## RPS20 Ribosomal_S10 domain-containing protein in Chlorocebus sabaeus

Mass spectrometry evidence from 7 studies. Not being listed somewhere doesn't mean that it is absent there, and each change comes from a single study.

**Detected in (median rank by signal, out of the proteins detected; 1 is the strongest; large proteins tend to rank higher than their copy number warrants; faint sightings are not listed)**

COS-7 cells; rank 440 of 7900 (1 study)
Vero E6 cells (Chlorocebus sabaeus with Severe acute respiratory syndrome coronavirus 2); rank 390 of 2900 (6 studies, 230 to 2000)
Vero E6 cells; rank 1900 of 5100 (2 studies, 1400 to 2300)